Title: EFTUD2 – 116 kDa U5 small nuclear ribonucleoprotein component in Sus scrofa

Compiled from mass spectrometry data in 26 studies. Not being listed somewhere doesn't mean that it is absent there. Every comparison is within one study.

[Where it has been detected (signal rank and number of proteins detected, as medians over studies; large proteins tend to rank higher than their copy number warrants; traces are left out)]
• longissimus dorsi muscle	rank 130 of 5100 (1 study)
• granulosa cells	rank 110 of 3700 (2 studies, 82 to 140)
• jejunum	rank 190 of 3500 (1 study)
• pancreatic ductal organoids	rank 310 of 8300 (1 study)
• peripheral blood mononuclear cells	rank 240 of 2800 (1 study)
• ileum	rank 290 of 3300 (1 study)
• cecum	rank 380 of 3500 (1 study)
• airway leukocytes	rank 380 of 2400 (1 study)
• endometrium	rank 630 of 5100 (1 study)
• anterior pituitary cells	rank 770 of 6400 (1 study)
• IPEC-J2 cells (Sus scrofa with Salmonella enterica)	rank 450 of 2100 (1 study)
• IPEC-J2 cells	rank 460 of 2000 (1 study)
• cerebral cortex	rank 810 of 4600 (1 study)
• pituitary gland	rank 1000 of 6400 (1 study)
• caudate nucleus	rank 1000 of 5100 (1 study)
• lung upper lobe	rank 820 of 2900 (1 study)
• lung lower lobe	rank 860 of 3200 (1 study)
• lung	rank 1000 of 4200 (2 studies, 560 to 1500)
• pancreas	rank 1300 of 6500 (2 studies, 1200 to 1400)
• breast	rank 790 of 2200 (1 study)
• proximal colon	rank 1000 of 3500 (1 study)
• glomerulus	rank 680 of 1400 (1 study)
• liver	rank 1500 of 5600 (1 study)
• left atrium	rank 1500 of 5200 (1 study)
• right ventricle	rank 1400 of 5000 (1 study)
• distal colon	rank 1200 of 3200 (1 study)
• right atrium	rank 1500 of 5200 (1 study)
• jejunum (Sus scrofa domesticus with Porcine epidemic diarrhea virus)	rank 800 of 1300 (1 study)
• kidney	rank 1300 of 3300 (1 study)
• left ventricle	rank 1600 of 5000 (1 study)
• jejunum	rank 900 of 1300 (1 study)
• duodenum	rank 1500 of 3500 (1 study)
• artery	rank 1300 of 2100 (1 study)
• heart left ventricle	rank 1700 of 3500 (1 study)
• lung	rank 2000 of 4600 (1 study)
• stomach pylorus	rank 1700 of 3000 (1 study)
• skeletal muscle	rank 1800 of 3000 (1 study)

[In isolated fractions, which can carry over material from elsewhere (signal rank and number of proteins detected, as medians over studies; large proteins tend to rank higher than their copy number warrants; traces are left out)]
• liver, microsomes	rank 410 of 1600 (1 study)

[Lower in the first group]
• longissimus dorsi muscle of large-body Lijiang pigs; 6 months vs 0 months old, large-body Lijiang pigs: 1.8x (n=3)